Title: Glycerate kinase, putative (SAOUHSC_02723) in Staphylococcus aureus [Q2FVI7]

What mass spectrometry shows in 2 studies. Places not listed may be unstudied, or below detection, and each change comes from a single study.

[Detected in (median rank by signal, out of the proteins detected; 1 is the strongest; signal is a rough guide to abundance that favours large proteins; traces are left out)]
• cultured cells | no. 880 of 1600 (1 study)

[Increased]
• monensin-resistant mutant 1 vs susceptible parent strain — Staphylococcus aureus USA300 JE2 strains grown in Mueller-Hinton broth — 1.3-fold (n=2)
• monensin-resistant mutant 2 vs susceptible parent strain — Staphylococcus aureus USA300 JE2 strains grown in Mueller-Hinton broth — 1.4-fold (n=2)
• monensin-resistant mutant 4 vs susceptible parent strain — Staphylococcus aureus USA300 JE2 strains grown in Mueller-Hinton broth — 1.4-fold (n=2)